# Saccharomyces cerevisiae Putative mitochondrial translation system component PET127 (PET127)

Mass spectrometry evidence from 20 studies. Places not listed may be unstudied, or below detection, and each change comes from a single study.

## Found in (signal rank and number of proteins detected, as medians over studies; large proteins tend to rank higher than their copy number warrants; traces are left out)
- cultured cells — rank 2500 of 3900 (12 studies, middle half 2200 to 2600)

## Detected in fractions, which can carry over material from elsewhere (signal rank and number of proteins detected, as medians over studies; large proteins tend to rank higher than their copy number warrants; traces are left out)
- cultured cells, mitochondria — rank 400 of 2000 (2 studies, 260 to 530)

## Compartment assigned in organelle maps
- mitochondrion — yeast cells

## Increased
- oleate vs glucose as carbon source — whole cells of Saccharomyces cerevisiae strain BY4741 — 1.9x (n=4)

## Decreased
- nitrogen limitation (C/N 30) vs carbon limitation — Saccharomyces cerevisiae chemostat cultures at dilution rate 0.2 per hour — 1.5x (n=2)
- nitrogen limitation (C/N 50) vs carbon limitation — Saccharomyces cerevisiae chemostat cultures at dilution rate 0.2 per hour — 2.1x (n=2)
- nitrogen limitation (C/N 115) vs carbon limitation — Saccharomyces cerevisiae chemostat cultures at dilution rate 0.2 per hour — 3x (n=2)
- desiccated and rehydrated soluble fraction vs total lysate — clarified lysate of Saccharomyces cerevisiae BY4742 cells from log-phase culture — 1.8x (n=3)
- 37 °C vs 23 °C in wild type — mitochondria isolated from Saccharomyces cerevisiae YPH499 cells — 1.8x (n=4)

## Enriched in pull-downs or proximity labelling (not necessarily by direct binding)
- HA-PUB1 WT pull-down vs background control pull-down — anti-HA pull-downs from Saccharomyces cerevisiae cell lysates — 94x (n=5)
- HA-PUB1 mutant N pull-down vs background control pull-down — anti-HA pull-downs from Saccharomyces cerevisiae cell lysates — 13x (n=5)
- telomeric DNA bait vs control DNA bait pull-down — pull-downs with DNA baits from soluble protein extracts of telomerase-negative (tlc1) Saccharomyces cerevisiae cells at senescence — quantified only in telomere bait (n=4)
- FLAG-tagged Jlp2 pull-down vs HA-tagged Jlp2 control — anti-FLAG pull-downs from Saccharomyces cerevisiae cells — 9.7x (n=4)
- DestniID-Odc1 proximity labeling vs empty-vector control — streptavidin pull-downs of desthiobiotin-labeled proteins from Saccharomyces cerevisiae cells — quantified only in DestniID-Odc1 (n=3)